ATP synthase F(0) complex subunit 8 (Mtatp8) in Mus musculus (entries 1 to 163 of 326)

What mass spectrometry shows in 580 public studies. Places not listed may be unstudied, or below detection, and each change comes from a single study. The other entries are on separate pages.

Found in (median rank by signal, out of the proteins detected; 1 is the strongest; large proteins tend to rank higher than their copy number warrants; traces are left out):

MIN6 cells	no. 53 of 8300 (1 study)
splenic red pulp macrophages	no. 100 of 6400 (1 study)
mini-oocytes	no. 150 of 6000 (1 study)
peritoneal macrophages	no. 180 of 6800 (1 study)
intestinal crypts	no. 160 of 3800 (2 studies)
left ventricle	no. 180 of 4700 (6 studies, 54 to 840)
3T3-L1 adipocytes	no. 130 of 2200 (1 study)
cardiac outflow tract	no. 220 of 6200 (1 study)
right ventricle	no. 190 of 4800 (4 studies, 82 to 350)
hippocampal CA pyramidal cell layer	no. 190 of 3800 (1 study)
prostate	no. 180 of 3100 (2 studies)
Neuro-2a cells	no. 300 of 6900 (3 studies, 80 to 4200)
left atrium	no. 270 of 5300 (2 studies, 110 to 430)
subcutaneous adipose tissue	no. 350 of 8700 (1 study)
heart infarct border zone	no. 200 of 2900 (1 study)
GT1-7 cells	no. 230 of 3700 (1 study)
Purkinje cells	no. 200 of 2600 (1 study)
dentate gyrus granule cell layer	no. 240 of 3700 (1 study)
heart	no. 240 of 3700 (32 studies, middle half 170 to 580)
right atrium	no. 300 of 5500 (2 studies, 95 to 500)
cerebral cortex	no. 270 of 4500 (11 studies, middle half 240 to 1900)
cecal submucosal edema	no. 190 of 2100 (1 study)
cerebellum	no. 360 of 5700 (6 studies, 160 to 1300)
hepatoma cells	no. 470 of 8600 (1 study)
Hoxb8 progenitor cells	no. 380 of 4800 (1 study)
primary hepatocytes	no. 390 of 4900 (2 studies, 380 to 400)
heart left ventricle	no. 310 of 2900 (7 studies, 110 to 2400)
soleus muscle	no. 310 of 2700 (7 studies, 77 to 2200)
stomach	no. 520 of 7700 (3 studies, 320 to 2000)
pluripotent stem cells	no. 510 of 7000 (1 study)
liver-recruited macrophages	no. 420 of 4600 (1 study)
olfactory bulb	no. 350 of 3200 (2 studies, 140 to 560)
intestinal epithelial cells	no. 550 of 7300 (1 study)
bone marrow-derived dendritic cells	no. 330 of 2600 (1 study)
bone marrow-derived dendritic cells (Mus musculus with Murine coronavirus)	no. 350 of 2600 (1 study)
Paneth cells (Mus musculus with Salmonella enterica)	no. 490 of 4600 (1 study)
glomerulus	no. 570 of 6200 (4 studies, 390 to 740)
hypothalamus	no. 540 of 5000 (8 studies, middle half 420 to 1200)
Y1 cells	no. 450 of 3400 (1 study)
pancreatic islets	no. 590 of 5700 (6 studies, 51 to 4200)
hepatocytes	no. 500 of 3900 (3 studies, 140 to 650)
cardiomyocytes	no. 340 of 1800 (3 studies, 240 to 3000)
Paneth cells	no. 540 of 4600 (1 study)
microglia	no. 640 of 6300 (7 studies, 120 to 4700)
macrophages	no. 600 of 5500 (2 studies, 260 to 930)
dentate gyrus	no. 500 of 3800 (2 studies, 43 to 950)
astrocytes	no. 670 of 6800 (2 studies, 33 to 1300)
skeletal muscle	no. 460 of 3200 (17 studies, middle half 350 to 970)
frontal cortex	no. 530 of 4200 (1 study)
spinal cord	no. 480 of 3500 (3 studies, 470 to 1000)
aorta	no. 490 of 3600 (5 studies, 300 to 1100)
embryonic cerebral cortex	no. 650 of 6200 (2 studies, 340 to 950)
intestinal smooth muscle	no. 260 of 960 (1 study)
gastrocnemius muscle	no. 480 of 3100 (6 studies, 95 to 1500)
cortex	no. 530 of 3400 (4 studies, 190 to 940)
spinal cord stem cell cultures	no. 810 of 7700 (1 study)
brain	no. 690 of 5500 (34 studies, middle half 440 to 2000)
striatum	no. 640 of 4700 (7 studies, 42 to 4500)
corpus callosum	no. 670 of 5100 (2 studies, 640 to 700)
hippocampus	no. 620 of 4300 (36 studies, middle half 330 to 900)
gonadal white adipocytes	no. 840 of 7600 (1 study)
intestinal villus	no. 320 of 1000 (1 study)
C2C12 myotubes	no. 760 of 5400 (2 studies, 700 to 810)
intestinal organoids	no. 760 of 5300 (2 studies, 530 to 980)
liver	no. 730 of 4900 (68 studies, middle half 450 to 1200)
cone photoreceptors	no. 350 of 1100 (1 study)
full-grown oocytes	no. 600 of 3200 (2 studies, 110 to 1100)
calvarial osteoblasts	no. 750 of 4800 (1 study)
kidney	no. 780 of 5100 (23 studies, middle half 510 to 1600)
primary myoblasts	no. 790 of 5000 (2 studies, 240 to 1300)
motor cortex	no. 530 of 2100 (1 study)
retina	no. 710 of 3800 (12 studies, middle half 310 to 1300)
large intestine	no. 1000 of 7300 (1 study)
primary neurons	no. 1200 of 9200 (1 study)
gonadal adipose tissue	no. 960 of 6400 (1 study)
triceps brachii muscle	no. 550 of 2000 (1 study)
bone marrow stromal cells	no. 350 of 800 (1 study)
monocytic MDSCs	no. 540 of 1900 (1 study)
subcutaneous white adipose tissue	no. 990 of 6100 (3 studies, 800 to 1100)
jejunum	no. 1100 of 6700 (2 studies, 510 to 1600)
γδT17 cells	no. 1000 of 6100 (1 study)
tibialis anterior muscle	no. 570 of 1900 (3 studies, 320 to 660)
IMG microglial cells	no. 1200 of 7700 (2 studies, 650 to 1700)
colon	no. 950 of 5000 (6 studies, 230 to 1000)
rectus femoris muscle	no. 710 of 2700 (1 study)
spermatocytes	no. 1200 of 7000 (1 study)
bone marrow	no. 1100 of 6200 (3 studies, 590 to 1400)
brain endothelial cells	no. 1200 of 6400 (2 studies, 660 to 1600)
embryonic fibroblasts	no. 1100 of 5300 (14 studies, middle half 650 to 2000)
immortalized macrophages	no. 870 of 3400 (2 studies, 230 to 1500)
small intestine epithelium	no. 970 of 4200 (2 studies, 280 to 1700)
epididymal white adipose tissue	no. 1000 of 4700 (2 studies, 740 to 1300)
trachea	no. 560 of 1300 (1 study)
cortical cultures	no. 1000 of 4200 (1 study)
mIMCD-3 cells	no. 1100 of 4700 (1 study)
cultured hippocampal neurons	no. 1000 of 4400 (1 study)
submandibular gland	no. 990 of 3900 (1 study)
distal colon	no. 1200 of 6000 (1 study)
reprogrammed hepatocytes	no. 990 of 3800 (1 study)
lung	no. 1300 of 6300 (11 studies, middle half 800 to 2800)
neuroblastoma tumor	no. 1500 of 8200 (2 studies, 1400 to 1600)
visceral adipose tissue	no. 1300 of 6400 (2 studies, 530 to 2100)
cortical cultures (Mus musculus with Human alphaherpesvirus 1)	no. 1000 of 4100 (1 study)
proximal colon	no. 1300 of 5900 (1 study)
cortical thymic epithelial cells	no. 910 of 2900 (1 study)
skeletal muscle fibers	no. 640 of 1500 (3 studies, 95 to 750)
intestine	no. 1300 of 6000 (4 studies, 840 to 2500)
cortical GFP-negative cells	no. 960 of 3200 (1 study)
circle of Willis	no. 1100 of 4000 (1 study)
quadriceps muscle	no. 950 of 3100 (3 studies, 100 to 1100)
Hepa 1-6 cells	no. 1500 of 7800 (1 study)
oocytes	no. 770 of 2000 (3 studies, 300 to 1200)
back skin	no. 1000 of 3600 (1 study)
gastruloids	no. 1200 of 5000 (1 study)
CD8 T cells	no. 1400 of 6700 (7 studies, 670 to 2500)
head	no. 1300 of 5800 (1 study)
RAW264.7 cells	no. 1300 of 5300 (3 studies, 560 to 2300)
pancreas	no. 1500 of 7400 (2 studies, 1300 to 1700)
small cell lung cancer cells	no. 1400 of 5700 (1 study)
type II pneumocytes	no. 720 of 1600 (1 study)
blastocyst	no. 1200 of 4300 (4 studies, 180 to 2500)
BV-2 cells	no. 1400 of 6100 (4 studies, 920 to 3600)
ileum	no. 1500 of 6100 (1 study)
ovary	no. 1500 of 6900 (2 studies, 1100 to 2000)
neural stem cells	no. 1500 of 6500 (2 studies, 990 to 2000)
blood progenitor cells	no. 1700 of 8300 (1 study)
round spermatids	no. 1500 of 6100 (2 studies, 960 to 2000)
embryonic stem cells	no. 1300 of 5000 (19 studies, middle half 760 to 1800)
Th17 cells	no. 1300 of 4600 (2 studies)
intestinal crypt (Paneth cell-enriched)	no. 610 of 1000 (1 study)
colon epithelial cells	no. 1300 of 4700 (5 studies, 860 to 4700)
spleen	no. 1600 of 6600 (7 studies, 640 to 3600)
naive CD4+ T cells	no. 1100 of 3100 (1 study)
gastric epithelial cells	no. 1300 of 4400 (1 study)
bone marrow-derived macrophages	no. 1500 of 5600 (6 studies, 410 to 4700)
pelvis	no. 1500 of 6100 (1 study)
forearm bone	no. 1600 of 6400 (1 study)
rod photoreceptors	no. 650 of 1100 (1 study)
BMA3.1A7 cells	no. 1500 of 5500 (1 study)
muscle	no. 950 of 2200 (2 studies, 580 to 1300)
sublingual gland	no. 1300 of 3900 (1 study)
CLU177 cells	no. 1300 of 4100 (1 study)
calvaria	no. 1400 of 4600 (1 study)
embryo	no. 1500 of 5400 (2 studies, 1100 to 2000)
brown adipose tissue	no. 1500 of 5300 (6 studies, 570 to 2300)
cecum	no. 1400 of 4200 (1 study)
pancreatic epithelial cells	no. 1600 of 5400 (1 study)
LM3 cells	no. 1600 of 5800 (1 study)
morula	no. 1400 of 4300 (2 studies, 440 to 2400)
lymph node fibroblastic reticular cells	no. 1100 of 2800 (1 study)
forepaw	no. 1300 of 3500 (1 study)
bEnd.3 cells	no. 1600 of 5600 (1 study)
cortical neurons	no. 1700 of 5800 (4 studies, 180 to 3400)
femur	no. 1900 of 6200 (1 study)
spermatogonia	no. 1800 of 5900 (2 studies, 810 to 2800)
preMegE bone marrow progenitors	no. 1600 of 4200 (1 study)
Pfa1 embryonic fibroblasts	no. 1300 of 2800 (1 study)
preCFU-E bone marrow progenitors	no. 1600 of 4400 (1 study)
skin	no. 1800 of 5500 (2 studies, 1300 to 2400)
NIH-3T3 cells	no. 1800 of 5300 (6 studies, 840 to 2400)
sperm	no. 1600 of 4200 (3 studies, 160 to 1600)
testis	no. 1600 of 3600 (3 studies, 1200 to 1600)
neural retina	no. 2100 of 6200 (2 studies, 1900 to 2300)